# Gossypium hirsutum LOC107952591, Transmembrane protein

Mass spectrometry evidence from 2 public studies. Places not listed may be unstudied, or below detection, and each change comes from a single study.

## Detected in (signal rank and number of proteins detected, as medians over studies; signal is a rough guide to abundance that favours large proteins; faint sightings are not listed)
mature pollen; rank 650 of 4400 (1 study)
pollen; rank 450 of 810 (1 study)
pollen, binucleate microspore stage; rank 1800 of 4500 (1 study)